# SNU13, NHP2-like protein 1 in Homo sapiens (entries 1 to 255 of 1021)

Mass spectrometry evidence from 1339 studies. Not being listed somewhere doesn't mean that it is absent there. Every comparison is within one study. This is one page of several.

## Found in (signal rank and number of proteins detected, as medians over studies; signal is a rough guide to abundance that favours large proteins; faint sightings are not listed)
  IMR-90 cells  no. 85 of 7500 (1 study)
  OPM-2 cells  no. 140 of 8100 (1 study)
  LP-1 cells  no. 140 of 8100 (1 study)
  Flp-In T-REx 293 cells  no. 180 of 8300 (1 study)
  leukemic stem/progenitor cells  no. 180 of 7800 (1 study)
  mobilized peripheral blood CD34+ cells  no. 190 of 8300 (1 study)
  IGROV1 cells  no. 190 of 5200 (1 study)
  NIH:OVCAR-3 cells  no. 190 of 4900 (1 study)
  SK-N-BE(2)-C cells  no. 190 of 4700 (1 study)
  ES-2 cells  no. 190 of 4800 (1 study)
  RCC4 cells  no. 220 of 6300 (1 study)
  SK-MEL-2 cells  no. 220 of 6600 (1 study)
  OVSAHO cells  no. 200 of 5000 (1 study)
  MEG-01 cells  no. 250 of 7300 (2 studies, 18 to 480)
  MD55A3 cells  no. 250 of 7700 (1 study)
  HMC3 cells  no. 300 of 8100 (2 studies, 260 to 330)
  memory T cells  no. 250 of 5500 (1 study)
  HSC-6 cells  no. 200 of 3200 (1 study)
  JHOC-5 cells  no. 300 of 6900 (2 studies, 230 to 360)
  NLF cells  no. 220 of 3600 (1 study)
  stem cell-derived islets  no. 250 of 4700 (1 study)
  AGS cells  no. 260 of 5300 (3 studies, 180 to 380)
  medulloblastoma tumor  no. 330 of 8300 (1 study)
  Flp-In 293 cells  no. 330 of 7700 (1 study)
  NBL-S cells  no. 240 of 3900 (1 study)
  lens  no. 120 of 980 (1 study)
  PSN1 cells  no. 370 of 8900 (1 study)
  naive T cells  no. 290 of 5400 (1 study)
  endothelial colony forming cells  no. 360 of 8300 (1 study)
  lung endothelial cells  no. 370 of 8500 (1 study)
  EBC-1 cells  no. 290 of 5000 (2 studies, 240 to 330)
  kidney endothelial cells  no. 370 of 8500 (1 study)
  KCNR cells  no. 380 of 8700 (1 study)
  brain endothelial cells  no. 380 of 8500 (1 study)
  CaOV3 cells  no. 300 of 5000 (1 study)
  AML cells  no. 320 of 5800 (4 studies, 120 to 3100)
  colon cancer cells  no. 330 of 6100 (1 study)
  SiHa cells (Homo sapiens with Human papillomavirus type 16)  no. 270 of 3900 (1 study)
  KURAMOCHI cells  no. 320 of 5100 (1 study)
  pluripotent stem cells  no. 340 of 5600 (1 study)
  A375R cells  no. 340 of 5600 (1 study)
  cardiac endothelial cells  no. 420 of 8400 (1 study)
  CD34+ hematopoietic stem/progenitor cells  no. 380 of 7000 (1 study)
  cultured adipocytes  no. 350 of 6000 (1 study)
  neural stem cells  no. 420 of 8400 (2 studies, 320 to 530)
  HMy2.C1R cells  no. 400 of 7700 (1 study)
  H460 cells  no. 320 of 4800 (2 studies, 310 to 330)
  neurons  no. 350 of 5800 (1 study)
  liver endothelial cells  no. 430 of 8400 (1 study)
  BT40 cells  no. 320 of 4600 (1 study)
  CD4+ CAR-T cells  no. 340 of 5100 (1 study)
  double-positive cells  no. 360 of 5800 (1 study)
  MelJuSo cells  no. 340 of 5000 (2 studies, 230 to 450)
  A2780 cells  no. 380 of 6100 (4 studies, 200 to 890)
  Mast97 cells  no. 450 of 8700 (1 study)
  trophectoderm-like cells  no. 460 of 8600 (1 study)
  medulloblastoma  no. 440 of 7700 (2 studies, 320 to 550)
  telencephalic organoids  no. 380 of 5900 (1 study)
  AMO-1 cells  no. 310 of 3900 (2 studies, 280 to 340)
  lung adenocarcinoma cells  no. 420 of 7100 (2 studies, 160 to 680)
  embryonic stem cells  no. 420 of 7100 (6 studies, 240 to 2200)
  MAST109 cells  no. 470 of 8700 (1 study)
  blood outgrowth endothelial cells  no. 460 of 8300 (1 study)
  HEK293 Flp-In cells  no. 470 of 8400 (1 study)
  JeKo-1 cells  no. 390 of 5500 (1 study)
  IMR-32 cells  no. 300 of 3200 (1 study)
  H1299 cells  no. 460 of 7300 (3 studies, 390 to 1800)
  HEL cells  no. 400 of 5500 (1 study)
  LPS141 cells  no. 440 of 6600 (1 study)
  intrahepatic cholangiocarcinoma cell lines  no. 280 of 2700 (1 study)
  skin tumor  no. 440 of 6500 (1 study)
  cholangiocytes  no. 480 of 7500 (1 study)
  BE(2)-C cells  no. 410 of 5400 (2 studies, 360 to 470)
  LUHMES cells  no. 390 of 4700 (2 studies, 250 to 520)
  chronic lymphocytic leukemia cells  no. 350 of 3800 (3 studies, 150 to 360)
  colon organoids  no. 390 of 4800 (2 studies, 350 to 440)
  EA.hy926 cells  no. 510 of 7900 (2 studies, 310 to 700)
  Huh7 cells  no. 480 of 6900 (13 studies, middle half 320 to 1000)
  T-REx-293 cells  no. 490 of 7100 (2 studies, 250 to 720)
  iPSC-derived midbrain progenitor cells  no. 480 of 6700 (1 study)
  NCI-H660 cells  no. 570 of 9500 (1 study)
  CuFi-5 cells  no. 350 of 3700 (1 study)
  OV231 cells  no. 500 of 7200 (1 study)
  Merkel cell carcinoma xenograft tumor (Homo sapiens with Mus musculus)  no. 620 of 11000 (1 study)
  iPSC-derived dopaminergic neurons  no. 560 of 8800 (1 study)
  induced regulatory T cells  no. 360 of 3500 (1 study)
  HT-29 cells  no. 510 of 7100 (6 studies, 390 to 950)
  teratoma  no. 350 of 3400 (1 study)
  PEO1 cells  no. 480 of 6300 (1 study)
  Huh7 xenograft tumor (Homo sapiens with Mus musculus)  no. 410 of 4400 (1 study)
  neural progenitor cells  no. 470 of 5700 (5 studies, 290 to 770)
  MM.1S cells  no. 470 of 5600 (8 studies, middle half 310 to 780)
  QBI-293 cells  no. 520 of 7000 (1 study)
  Jurkat cells  no. 470 of 5600 (19 studies, middle half 360 to 650)
  amniotic fluid cells  no. 330 of 2700 (1 study)
  SCC-25 cells  no. 360 of 3300 (1 study)
  HEK293T cells (Homo sapiens with Severe acute respiratory syndrome coronavirus 2)  no. 470 of 5200 (1 study)
  SK-N-SH cells  no. 370 of 3300 (1 study)
  ALL-SIL cells  no. 370 of 3300 (1 study)
  SK-N-BE(2) cells  no. 530 of 6600 (2 studies, 520 to 550)
  LS174T cells  no. 450 of 4700 (2 studies, 360 to 550)
  SD-1 cells  no. 500 of 5700 (1 study)
  umbilical cord blood  no. 310 of 2200 (1 study)
  RPMI-8226 cells  no. 530 of 6200 (2 studies, 350 to 710)
  PLB-985 cells  no. 520 of 5900 (1 study)
  SW620 cells  no. 480 of 5000 (6 studies, 380 to 780)
  low-grade serous ovarian carcinoma cell lines  no. 510 of 5500 (1 study)
  HL-60 cells  no. 460 of 4600 (6 studies, 200 to 1600)
  143B cells  no. 460 of 4500 (1 study)
  iPSC-derived cardiac cells  no. 570 of 6800 (1 study)
  Huh7 cells (Homo sapiens with Poliovirus)  no. 290 of 1800 (1 study)
  SK-N-SH cells (Homo sapiens with Japanese encephalitis virus)  no. 390 of 3200 (1 study)
  OVCAR-8 cells  no. 540 of 6000 (3 studies, 320 to 2900)
  CCRF-CEM cells  no. 420 of 3600 (1 study)
  SH-SY5Y cells  no. 590 of 7100 (16 studies, middle half 360 to 820)
  OVCAR-3 cells  no. 600 of 7300 (3 studies, 360 to 650)
  CD4+ T cells  no. 510 of 5200 (4 studies, 110 to 750)
  MV4-11 cells  no. 560 of 6300 (6 studies, 420 to 810)
  HepG2 cells  no. 550 of 6000 (20 studies, middle half 440 to 890)
  SUM159PT cells  no. 530 of 5600 (4 studies, 110 to 2300)
  SUP-T1 cells  no. 370 of 2700 (2 studies, 240 to 500)
  Huh7 cells (Homo sapiens with Dengue virus)  no. 300 of 1800 (1 study)
  naive B cells  no. 310 of 1800 (1 study)
  HEL92.1.7 cells  no. 550 of 5800 (1 study)
  HPB-ALL cells  no. 410 of 3200 (1 study)
  NCI-H1650 cells  no. 420 of 3300 (1 study)
  thymus  no. 400 of 3100 (1 study)
  prostate cancer organoids  no. 610 of 7100 (1 study)
  HAP1 cells  no. 610 of 7000 (12 studies, middle half 460 to 1100)
  astrocytes (Homo sapiens with Human immunodeficiency virus 1 with Severe acute respiratory syndrome coronavirus 2)  no. 550 of 5600 (1 study)
  prostate cancer cells  no. 490 of 4500 (4 studies, 410 to 610)
  2102Ep cells  no. 420 of 3200 (1 study)
  PEER cells  no. 430 of 3400 (1 study)
  kidney organoids  no. 460 of 3800 (2 studies, 420 to 500)
  RS4;11 cells  no. 570 of 5800 (1 study)
  OCI-AML2 cells  no. 540 of 5200 (2 studies, 290 to 790)
  imBMEP-A cells  no. 440 of 3500 (1 study)
  induced pluripotent stem cells  no. 620 of 7000 (20 studies, middle half 440 to 840)
  lymphoma cell lines  no. 710 of 9100 (1 study)
  H441 cells  no. 650 of 7600 (3 studies, 290 to 970)
  CD4+CCR6+ T cells  no. 530 of 5000 (1 study)
  hematopoietic stem cells  no. 440 of 3500 (1 study)
  KARPAS-45 cells  no. 440 of 3400 (1 study)
  Kasumi-1 cells  no. 510 of 4500 (3 studies, 320 to 1500)
  SW480 cells  no. 610 of 6500 (9 studies, middle half 480 to 760)
  P12-ICHIKAWA cells  no. 440 of 3300 (1 study)
  OCI-AML5 cells  no. 580 of 5900 (1 study)
  RMG-1 cells  no. 380 of 2500 (1 study)
  1411H cells  no. 350 of 2100 (1 study)
  transplanted colon organoids  no. 520 of 4700 (1 study)
  T-ALL cells  no. 530 of 4800 (2 studies, 130 to 940)
  Huh7 cells (Homo sapiens with Zika virus)  no. 330 of 1800 (1 study)
  C1R cells  no. 370 of 2200 (1 study)
  KG-1a cells  no. 600 of 6000 (1 study)
  HEK293T cells  no. 560 of 5200 (47 studies, middle half 380 to 840)
  UT-7 cells  no. 600 of 5900 (1 study)
  OMM2.3 cells  no. 450 of 3300 (1 study)
  NCI-H2030 cells  no. 580 of 5600 (2 studies, 510 to 650)
  HUVEC-CS cells  no. 600 of 5900 (1 study)
  LNCaP cells  no. 600 of 6000 (7 studies, 340 to 1800)
  CD3+ T cells  no. 440 of 3100 (1 study)
  SK-N-BE(2) cells (Homo sapiens with Human alphaherpesvirus 3)  no. 590 of 5600 (1 study)
  BeWo b30 cells  no. 500 of 4000 (1 study)
  SK-N-SH cells (Homo sapiens with West Nile virus)  no. 450 of 3200 (1 study)
  DKFZ-BT40 cells  no. 590 of 5600 (1 study)
  ovary  no. 480 of 3600 (2 studies, 300 to 660)
  HEK293 cells  no. 580 of 5300 (52 studies, middle half 410 to 850)
  SKM-1 cells  no. 620 of 6000 (1 study)
  MOLT-16 cells  no. 460 of 3400 (1 study)
  circulating osteoprogenitor cells  no. 430 of 2900 (1 study)
  RD cells  no. 710 of 7700 (2 studies, 670 to 750)
  SK-MEL-147 cells  no. 720 of 8000 (1 study)
  motor cortex  no. 450 of 3000 (1 study)
  dermal lymphatic endothelial cells  no. 550 of 4600 (1 study)
  NB4 cells  no. 570 of 4900 (2 studies, 480 to 660)
  ME-1 cells  no. 620 of 5800 (1 study)
  glioblastoma primary cells  no. 460 of 3200 (1 study)
  SIG-M5 cells  no. 630 of 5800 (1 study)
  iPSC-derived podocytes  no. 480 of 3400 (1 study)
  NCI-H23 cells  no. 610 of 5400 (2 studies, 400 to 820)
  EOL-1 cells  no. 630 of 5900 (1 study)
  SU.86.86 cells  no. 740 of 7900 (1 study)
  hTERT RPE-1 cells  no. 710 of 7100 (3 studies, 670 to 2200)
  LOUCY cells  no. 510 of 3600 (1 study)
  MIA PaCa-2 cells  no. 600 of 5100 (13 studies, middle half 430 to 990)
  activated CD4+ T cells  no. 500 of 3400 (1 study)
  A549-ACE2 cells (Homo sapiens with Severe acute respiratory syndrome-related coronavirus)  no. 640 of 5700 (1 study)
  SET-2 cells  no. 660 of 5900 (1 study)
  U251 cells  no. 630 of 5400 (3 studies, 520 to 920)
  glioma stem cells  no. 720 of 7000 (3 studies, 710 to 920)
  iPSC-derived neurons  no. 710 of 6800 (6 studies, 280 to 1400)
  NCI-H929 cells  no. 800 of 8500 (1 study)
  SW48 cells  no. 500 of 3400 (1 study)
  A375 cells  no. 660 of 5800 (15 studies, middle half 380 to 910)
  HEK293A cells  no. 570 of 4400 (1 study)
  KYSE-270 cells  no. 790 of 8300 (1 study)
  conventional CD4+ T cells  no. 480 of 3000 (1 study)
  H9 embryonic stem cells  no. 590 of 4600 (1 study)
  peripheral blood leukemia cells  no. 660 of 5600 (3 studies, 650 to 760)
  B cells  no. 470 of 2900 (3 studies, 370 to 2400)
  iPSC-derived endothelial cells  no. 720 of 6700 (1 study)
  H1975 cells  no. 480 of 3000 (1 study)
  KG-1 cells  no. 680 of 6000 (1 study)
  HSB-2 cells  no. 510 of 3300 (1 study)
  THP-1 cells  no. 620 of 5000 (16 studies, middle half 510 to 960)
  OCI-AML3 cells  no. 580 of 4300 (3 studies, 320 to 850)
  RKO cells  no. 650 of 5200 (9 studies, middle half 530 to 850)
  LN-18 cells  no. 420 of 2300 (1 study)
  MOLM-13 cells  no. 690 of 5800 (3 studies, 550 to 760)
  ML-2 cells  no. 690 of 5800 (1 study)
  ovarian tumor  no. 770 of 7300 (3 studies, 620 to 930)
  brainstem organoids  no. 500 of 3000 (1 study)
  SK-MEL-28 cells  no. 750 of 7000 (2 studies, 470 to 1000)
  gingival fibroblasts (Homo sapiens with Human alphaherpesvirus 1)  no. 650 of 5200 (1 study)
  K562 cells  no. 700 of 5900 (23 studies, middle half 420 to 1400)
  KM12SM cells  no. 740 of 6700 (1 study)
  astrocytes (Homo sapiens with Severe acute respiratory syndrome coronavirus 2)  no. 680 of 5600 (1 study)
  D283 Med cells  no. 890 of 9600 (1 study)
  bone marrow plasma cells  no. 640 of 4900 (2 studies, 130 to 1200)
  differentiated SH-SY5Y cells  no. 330 of 1300 (1 study)
  skin organoid epidermis  no. 770 of 7100 (1 study)
  Panc 10.05 cells  no. 680 of 5500 (1 study)
  DLD-1 cells  no. 560 of 3800 (9 studies, middle half 450 to 800)
  C3A cells  no. 540 of 3400 (1 study)
  pancreatic cancer cells  no. 730 of 6300 (3 studies, 600 to 1200)
  HMEC-1 cells  no. 530 of 3300 (1 study)
  cerebral organoids  no. 700 of 5700 (8 studies, middle half 650 to 1500)
  SW1990 cells  no. 770 of 7000 (1 study)
  LNCaP AI cells  no. 760 of 6700 (1 study)
  Ramos cells  no. 620 of 4500 (5 studies, 290 to 730)
  MCF10A cells  no. 550 of 3400 (11 studies, middle half 410 to 620)
  HEK293T cells (Homo sapiens with Human immunodeficiency virus 2)  no. 270 of 820 (1 study)
  brain organoids (Homo sapiens with Oropouche virus)  no. 680 of 5200 (1 study)
  iPSC-derived myoblasts  no. 720 of 5700 (1 study)
  N/TERT-1 keratinocytes  no. 790 of 6900 (1 study)
  jejunal enteroids  no. 780 of 6700 (1 study)
  regulatory T cells  no. 530 of 3100 (1 study)
  DAOY cells  no. 740 of 5900 (2 studies, 630 to 850)
  limbal epithelial stem cells  no. 620 of 4100 (1 study)
  LS180 cells  no. 1000 of 11000 (1 study)
  A431 cells  no. 760 of 6200 (4 studies, 220 to 820)
  embryo  no. 340 of 1200 (1 study)
  gastric cancer cell lines  no. 840 of 7500 (1 study)
  SK-MEL-239 cells  no. 670 of 4700 (1 study)
  bone marrow leukemic blasts  no. 460 of 2200 (1 study)
  induced neurons  no. 750 of 5900 (5 studies, 450 to 1500)
  A549-ACE2 cells  no. 740 of 5700 (3 studies, 660 to 1700)
  ACHN cells  no. 580 of 3400 (1 study)
  articular chondrocytes  no. 840 of 7200 (1 study)
  HCT116 cells  no. 700 of 5100 (34 studies, middle half 540 to 900)
  SNU-387 cells  no. 780 of 6300 (2 studies, 700 to 870)
  colorectal adenoma  no. 710 of 5200 (2 studies, 680 to 740)
  HD-MB03 cells  no. 650 of 4300 (2 studies, 250 to 1100)
  U-87 MG cells  no. 850 of 7400 (3 studies, 810 to 940)
  A549-ACE2 cells (Homo sapiens with Severe acute respiratory syndrome coronavirus 2)  no. 750 of 5700 (3 studies, 630 to 1600)